Title: CD630_12640 – Uncharacterized protein in Clostridioides difficile [Q18BC7]

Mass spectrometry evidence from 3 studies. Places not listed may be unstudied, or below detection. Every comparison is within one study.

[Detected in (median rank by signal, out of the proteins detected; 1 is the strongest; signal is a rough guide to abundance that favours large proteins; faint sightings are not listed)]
  cultured cells (Clostridioides difficile with Agathobacter rectalis) | #430 of 1700 (1 study)
  cultured cells | #510 of 1700 (2 studies, 360 to 660)

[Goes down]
  spores vs vegetative cells, in spores of Clostridioides difficile 630 vs vegetative cells of Clostridioides difficile 630 grown in culture: 5.5x (n=3)